Yarrowia lipolytica GET3 – Note:Similar to GET3 ATPase GET3 (Yarrowia lipolytica (strain CLIB 122 / E 150))

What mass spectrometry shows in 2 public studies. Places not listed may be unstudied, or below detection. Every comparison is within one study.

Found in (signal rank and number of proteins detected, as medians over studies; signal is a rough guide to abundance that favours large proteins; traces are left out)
- cultured cells: #1100 of 4300 (2 studies, 840 to 1400)

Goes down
- 29 h vs 8 h — Yarrowia lipolytica W29 cells in a time-course culture — 1.5x (n=2)
- 50 h vs 8 h — Yarrowia lipolytica W29 cells in a time-course culture — 1.4x (n=3)